## Proteome of human CHP212 neuroblastoma cells with low MYCN extrachromosomal copy number, isolated by FISH-guided laser microdissection (rows 1–382 of 1911)

CHP212 is a human neuroblastoma cell line in which the MYCN oncogene is amplified on extrachromosomal DNA. Because these circular DNA elements are split unevenly between daughter cells at division, copy number varies widely from cell to cell. Cells were grown on membrane slides, fixed, and stained by FISH for MYCN. Those with the fewest MYCN signals were cut out by laser microdissection and pooled for label-free data-independent mass spectrometry, without any drug treatment.

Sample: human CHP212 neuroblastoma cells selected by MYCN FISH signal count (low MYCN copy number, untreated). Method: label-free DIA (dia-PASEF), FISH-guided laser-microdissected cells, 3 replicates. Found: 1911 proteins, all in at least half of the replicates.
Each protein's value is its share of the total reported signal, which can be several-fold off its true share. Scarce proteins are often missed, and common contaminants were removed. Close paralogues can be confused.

- ACTB/ACTG1 [P60709]  4.3%
- EEF1A2 [Q05639]  3.9%
- TUBB2A [Q13885]  3.6%
- TRAP1 [Q12931]  3%
- HSPA8 [P11142]  2.6%
- DDX1 [Q92499]  2.4%
- HSP90AB1 [P08238]  1.7%
- H2BC12/H2BC12L/H2BC5/… [O60814]  1.7%
- PKM [P14618]  1.6%
- ACTBL2 [Q562R1]  1.5%
- HSP90AA1 [P07900]  1.5%
- TUBB [P07437]  1.3%
- H4C1 [P62805]  1.1%
- LMNA [P02545]  0.97%
- GAPDH [P04406]  0.92%
- DHX9 [Q08211]  0.91%
- VIM [P08670]  0.86%
- FASN [P49327]  0.82%
- H3-7 [Q5TEC6]  0.8%
- RPS9 [P46781]  0.73%
- UBB/UBC/RPS27A/… [P0CG47]  0.67%
- RPL10A [P62906]  0.64%
- H2AC11/H2AC7/H2AC20/… [P0C0S8]  0.62%
- PLEC [Q15149]  0.54%
- TUBB4B [P68371]  0.5%
- RPSA [P08865]  0.48%
- MYH9 [P35579]  0.47%
- EEF2 [P13639]  0.44%
- TUBA4A [P68366]  0.42%
- KRT8 [P05787]  0.41%
- DDX5 [P17844]  0.4%
- RACK1 [P63244]  0.38%
- EEF1G [P26641]  0.38%
- EIF4A1 [P60842]  0.37%
- KRT18 [P05783]  0.36%
- DDX39B [Q13838]  0.36%
- ANXA2 [P07355]  0.35%
- HNRNPU [Q00839]  0.33%
- FLNA [P21333]  0.33%
- NCL [P19338]  0.3%
- HNRNPA2B1 [P22626]  0.3%
- PRKDC [P78527]  0.3%
- RPS3 [P23396]  0.29%
- PARP1 [P09874]  0.28%
- RPL15 [P61313]  0.26%
- RPL7 [P18124]  0.25%
- H3C1/H3-3A/H3-4/… [P68431]  0.25%
- TFRC [P02786]  0.24%
- LDHB [P07195]  0.24%
- SYNCRIP [O60506]  0.24%
- MAP1B [P46821]  0.24%
- POLD1 [P28340]  0.24%
- SLC25A5 [P05141]  0.24%
- RPL6 [Q02878]  0.23%
- TRIM28 [Q13263]  0.23%
- RSL1D1 [O76021]  0.22%
- SND1 [Q7KZF4]  0.21%
- PA2G4 [Q9UQ80]  0.21%
- GANAB [Q14697]  0.21%
- HNRNPC [P07910]  0.21%
- NES [P48681]  0.21%
- RPL4 [P36578]  0.2%
- LRRC59 [Q96AG4]  0.2%
- DYNC1H1 [Q14204]  0.2%
- USP39 [Q53GS9]  0.2%
- NOP58 [Q9Y2X3]  0.2%
- TUBB3 [Q13509]  0.2%
- FTSJ3 [Q8IY81]  0.19%
- VCP [P55072]  0.19%
- EIF4A3 [P38919]  0.19%
- HNRNPH1 [P31943]  0.19%
- XRCC5 [P13010]  0.19%
- RPL3 [P39023]  0.18%
- DDX21 [Q9NR30]  0.18%
- ACLY [P53396]  0.18%
- ATP5F1A [P25705]  0.17%
- XRCC6 [P12956]  0.16%
- RPL18 [Q07020]  0.16%
- CLTC [Q00610]  0.16%
- SF3B3 [Q15393]  0.16%
- AARS1 [P49588]  0.16%
- RPS8 [P62241]  0.16%
- PRMT1 [Q99873]  0.16%
- MACROH2A1 [O75367]  0.16%
- RPS16 [P62249]  0.16%
- FXR1 [P51114]  0.16%
- DKC1 [O60832]  0.15%
- CCT6A [P40227]  0.15%
- RPS2 [P15880]  0.15%
- EIF3A [Q14152]  0.15%
- NOP56 [O00567]  0.15%
- MCM5 [P33992]  0.15%
- HSPA9 [P38646]  0.14%
- UCHL1 [P09936]  0.14%
- RPS3A [P61247]  0.14%
- ANXA1 [P04083]  0.14%
- NME1 [P15531]  0.14%
- PDIA3 [P30101]  0.14%
- HNRNPA1 [P09651]  0.14%
- BRIX1 [Q8TDN6]  0.14%
- CAD [P27708]  0.14%
- KPNA2 [P52292]  0.14%
- HSPD1 [P10809]  0.14%
- PAFAH1B1 [P43034]  0.14%
- RPL13 [P26373]  0.14%
- EZR [P15311]  0.13%
- LMNB1 [P20700]  0.13%
- NONO [Q15233]  0.13%
- BSG [P35613]  0.13%
- COL1A1 [P02452]  0.13%
- HSPA5 [P11021]  0.13%
- IARS1 [P41252]  0.13%
- HNRNPM [P52272]  0.13%
- MYBBP1A [Q9BQG0]  0.12%
- PES1 [O00541]  0.12%
- ATP5F1B [P06576]  0.12%
- TUFM [P49411]  0.12%
- EIF3CL/EIF3C [B5ME19]  0.12%
- LBR [Q14739]  0.12%
- EPRS1 [P07814]  0.12%
- MCM3 [P25205]  0.12%
- HSP90B1 [P14625]  0.12%
- VARS1 [P26640]  0.12%
- RPS4X [P62701]  0.11%
- FLNC [Q14315]  0.11%
- RPS18 [P62269]  0.11%
- FSCN1 [Q16658]  0.11%
- CHD4 [Q14839]  0.11%
- TKT [P29401]  0.11%
- CKB [P12277]  0.11%
- SLC25A3 [Q00325]  0.11%
- NOP2 [P46087]  0.11%
- HNRNPK [P61978]  0.11%
- DDX17 [Q92841]  0.11%
- RPL27A [P46776]  0.11%
- LRPPRC [P42704]  0.11%
- SNRNP200 [O75643]  0.11%
- HDLBP [Q00341]  0.11%
- CANX [P27824]  0.11%
- ACTN4 [O43707]  0.1%
- S100A9 [P06702]  0.1%
- PHGDH [O43175]  0.1%
- PRDX1 [Q06830]  0.1%
- TTN [Q8WZ42]  0.1%
- GOT2 [P00505]  0.1%
- MCM7 [P33993]  0.099%
- PSMA4 [P25789]  0.098%
- WDR1 [O75083]  0.098%
- RPL19 [P84098]  0.098%
- COPA [P53621]  0.097%
- CAPN2 [P17655]  0.097%
- ARHGDIA [P52565]  0.096%
- ENO1 [P06733]  0.095%
- IPO4 [Q8TEX9]  0.095%
- HSPA1A/HSPA1B [P0DMV8]  0.093%
- CTSD [P07339]  0.093%
- RPS15A [P62244]  0.093%
- DDX3X [O00571]  0.092%
- DHX15 [O43143]  0.092%
- FABP5 [Q01469]  0.091%
- SSRP1 [Q08945]  0.091%
- SMC1A [Q14683]  0.091%
- SRRM2 [Q9UQ35]  0.091%
- LYZ [P61626]  0.09%
- EIF3D [O15371]  0.09%
- USP5 [P45974]  0.09%
- IQGAP1 [P46940]  0.089%
- SUPT16H [Q9Y5B9]  0.088%
- SPTBN1 [Q01082]  0.088%
- UBE2O [Q9C0C9]  0.088%
- LDHA [P00338]  0.086%
- RBM39 [Q14498]  0.085%
- SMARCA4 [P51532]  0.085%
- CCAR2 [Q8N163]  0.084%
- EIF4G1 [Q04637]  0.083%
- BAZ1A [Q9NRL2]  0.083%
- NARS1 [O43776]  0.083%
- DDX42 [Q86XP3]  0.083%
- SRSF6 [Q13247]  0.082%
- LAMP1 [P11279]  0.082%
- CCT8 [P50990]  0.082%
- MCM6 [Q14566]  0.081%
- KPNB1 [Q14974]  0.081%
- RPL34 [P49207]  0.08%
- SF3B1 [O75533]  0.08%
- MATR3 [P43243]  0.079%
- SART3 [Q15020]  0.079%
- AFG2B [Q9BVQ7]  0.078%, seen in 2 of 3
- DDOST [P39656]  0.078%
- LMNB2 [Q03252]  0.078%
- XRN2 [Q9H0D6]  0.078%
- TOP1 [P11387]  0.077%
- PDCD11 [Q14690]  0.077%
- BLMH [Q13867]  0.077%
- IGF2BP1 [Q9NZI8]  0.076%
- CLIC1 [O00299]  0.076%
- SCCPDH [Q8NBX0]  0.076%
- SUMO1 [P63165]  0.076%
- LAMP2 [P13473]  0.076%
- MYH10 [P35580]  0.075%
- DDX27 [Q96GQ7]  0.075%
- TOP2A [P11388]  0.075%
- KIF5B [P33176]  0.074%
- ASPH [Q12797]  0.074%
- CAPN1 [P07384]  0.074%
- TARS1 [P26639]  0.073%
- SHMT2 [P34897]  0.073%
- EIF3B [P55884]  0.073%
- RAN [P62826]  0.072%
- ADAR [P55265]  0.072%
- EIF5 [P55010]  0.071%
- PRKCA [P17252]  0.071%
- BZW2 [Q9Y6E2]  0.071%
- RPS26 [P62854]  0.07%
- UPF1 [Q92900]  0.069%
- NAA15 [Q9BXJ9]  0.069%
- FARSB [Q9NSD9]  0.069%
- CORO1C [Q9ULV4]  0.069%
- AHNAK [Q09666]  0.068%
- ATP2A2 [P16615]  0.068%
- RPL5 [P46777]  0.068%
- UBA2 [Q9UBT2]  0.067%
- WDR43 [Q15061]  0.067%
- CORO1B [Q9BR76]  0.067%
- RPS14 [P62263]  0.065%
- MAT2A [P31153]  0.065%
- PSMB6 [P28072]  0.065%
- FLNB [O75369]  0.065%
- RPL18A [Q02543]  0.065%
- RPS11 [P62280]  0.064%
- TMX1 [Q9H3N1]  0.063%
- ALDOA [P04075]  0.063%
- EFTUD2 [Q15029]  0.063%
- HUWE1 [Q7Z6Z7]  0.063%
- RPN1 [P04843]  0.063%
- RPS5 [P46782]  0.062%
- AHCY [P23526]  0.062%
- QARS1 [P47897]  0.062%
- BOP1 [Q14137]  0.062%
- SRSF3 [P84103]  0.061%
- RRP12 [Q5JTH9]  0.061%
- CSNK2A1/CSNK2A3 [P68400]  0.061%
- S100A8 [P05109]  0.061%
- SON [P18583]  0.061%
- NAT10 [Q9H0A0]  0.061%
- POLR2B [P30876]  0.06%
- COL6A1 [P12109]  0.06%
- EEF1A1/EEF1A1P5 [P68104]  0.06%
- AZGP1 [P25311]  0.06%
- ITGA3 [P26006]  0.06%
- RBM14 [Q96PK6]  0.06%
- CAPZA2 [P47755]  0.06%
- MTCH2 [Q9Y6C9]  0.059%
- NPEPPS [P55786]  0.059%
- DBN1 [Q16643]  0.059%
- DDX47 [Q9H0S4]  0.059%
- PRPF40A [O75400]  0.059%
- UTP20 [O75691]  0.059%
- ETF1 [P62495]  0.059%
- DDX23 [Q9BUQ8]  0.058%
- TRIO [O75962]  0.058%
- HEATR1 [Q9H583]  0.058%
- GTF2I [P78347]  0.058%
- RBM25 [P49756]  0.057%
- RRP1B [Q14684]  0.057%
- RPL7A [P62424]  0.057%
- EIF2S3 [P41091]  0.057%
- TOR1AIP1 [Q5JTV8]  0.057%
- SRRT [Q9BXP5]  0.057%
- RPL9 [P32969]  0.056%
- MTREX [P42285]  0.056%
- SNRPB/SNRPN [P14678]  0.056%
- MCM4 [P33991]  0.056%
- RABL6 [Q3YEC7]  0.056%
- ATP1A1 [P05023]  0.055%
- RPLP0 [P05388]  0.055%
- TIA1 [P31483]  0.055%
- RPL35A [P18077]  0.055%
- TMPO [P42166]  0.055%
- HSPA4 [P34932]  0.055%
- LGALS3BP [Q08380]  0.055%
- SMU1 [Q2TAY7]  0.055%
- FAM120A [Q9NZB2]  0.055%
- RCC2 [Q9P258]  0.054%
- ILF3 [Q12906]  0.054%
- WDR75 [Q8IWA0]  0.053%
- CCT3 [P49368]  0.053%
- MAP1A [P78559]  0.053%
- U2AF1 [Q01081]  0.053%
- PRPF8 [Q6P2Q9]  0.053%
- SEC23A [Q15436]  0.053%
- NEFL [P07196]  0.053%
- COL18A1 [P39060]  0.053%
- TBL3 [Q12788]  0.053%
- OXSR1 [O95747]  0.052%
- CDC37 [Q16543]  0.052%
- ASCC2 [Q9H1I8]  0.052%
- YES1 [P07947]  0.052%
- IGF2R [P11717]  0.052%
- DNMT1 [P26358]  0.051%
- RPL8 [P62917]  0.051%
- HDAC2 [Q92769]  0.051%
- CPSF7 [Q8N684]  0.051%
- YWHAE [P62258]  0.051%
- ANXA5 [P08758]  0.051%
- HSPH1 [Q92598]  0.05%
- VPS35 [Q96QK1]  0.05%
- CDK1 [P06493]  0.05%
- HNRNPL [P14866]  0.05%
- BAG6 [P46379]  0.05%
- NUMA1 [Q14980]  0.049%
- RAC3 [P60763]  0.049%
- DNAJC7 [Q99615]  0.049%
- COPB2 [P35606]  0.049%
- P4HB [P07237]  0.048%
- DDX46 [Q7L014]  0.048%
- PSMA1 [P25786]  0.048%
- TUBB6 [Q9BUF5]  0.048%
- RPL27 [P61353]  0.048%
- MAPK1 [P28482]  0.047%
- HSPB1 [P04792]  0.047%
- TLN1 [Q9Y490]  0.047%
- APEX1 [P27695]  0.047%
- TTLL12 [Q14166]  0.047%
- RNH1 [P13489]  0.047%
- EIF2S1 [P05198]  0.047%
- PNPT1 [Q8TCS8]  0.047%
- SLC3A2 [P08195]  0.047%
- HARS1 [P12081]  0.047%
- BAZ1B [Q9UIG0]  0.046%
- LMAN1 [P49257]  0.046%
- SMARCA5 [O60264]  0.046%
- TRIM25 [Q14258]  0.046%
- MT-CO2 [P00403]  0.046%
- CDH2 [P19022]  0.046%
- RARS1 [P54136]  0.046%
- IDH2 [P48735]  0.046%
- PPA1 [Q15181]  0.046%
- SRM [P19623]  0.045%
- SPAG9 [O60271]  0.045%
- APOD [P05090]  0.045%
- TCP1 [P17987]  0.045%
- RUVBL2 [Q9Y230]  0.045%
- UTP3 [Q9NQZ2]  0.045%
- MCM2 [P49736]  0.045%
- SEC31A [O94979]  0.045%
- RPL13A [P40429]  0.045%
- USP7 [Q93009]  0.045%
- KIF21A [Q7Z4S6]  0.044%
- PWP2 [Q15269]  0.044%
- SCARB2 [Q14108]  0.044%
- HNRNPUL2 [Q1KMD3]  0.044%
- CPNE3 [O75131]  0.044%
- CBS [P35520]  0.044%
- GMPS [P49915]  0.044%
- CTSC [P53634]  0.044%
- UTP18 [Q9Y5J1]  0.044%
- HNRNPR [O43390]  0.043%
- PCBP2 [Q15366]  0.043%
- IGF2BP2 [Q9Y6M1]  0.043%
- KARS1 [Q15046]  0.043%
- MYO6 [Q9UM54]  0.043%
- EDC4 [Q6P2E9]  0.043%
- PCBP1 [Q15365]  0.043%
- NUDCD1 [Q96RS6]  0.043%
- TRA2B [P62995]  0.043%
- LARS1 [Q9P2J5]  0.043%
- RRP9 [O43818]  0.043%
- UBA1 [P22314]  0.043%
- DEFA1/DEFA3 [P59665]  0.043%
- HSP90AB2P [Q58FF8]  0.043%
- DDX50 [Q9BQ39]  0.042%
- HSD17B10 [Q99714]  0.042%
- PEPD [P12955]  0.042%
- IGF2BP3 [O00425]  0.042%
- DDX54 [Q8TDD1]  0.042%
- PLD3 [Q8IV08]  0.042%
- WDR18 [Q9BV38]  0.042%
- FBL [P22087]  0.042%
- DHX30 [Q7L2E3]  0.042%
- RPS4Y1 [P22090]  0.042%
- GEMIN5 [Q8TEQ6]  0.042%

The most abundant proteins are typical of a proliferating cell: cytoskeletal actin and tubulins, translation elongation factors, chaperones such as HSPA8 and HSP90, histones and ribosomal proteins. DDX1 ranks unusually high. Its gene lies close to MYCN on chromosome 2p and is often co-amplified with it in neuroblastoma.